== APZ42_018143, Beta-lactamase 2-like protein, Daphnia magna [A0A164ZBB1] ==

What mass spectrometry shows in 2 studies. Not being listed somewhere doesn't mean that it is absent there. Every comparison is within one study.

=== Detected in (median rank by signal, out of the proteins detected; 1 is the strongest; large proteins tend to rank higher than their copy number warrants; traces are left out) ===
- whole organism	#1100 of 2300 (1 study)
- whole body	#1600 of 4400 (1 study)
- gut	#1700 of 5000 (1 study)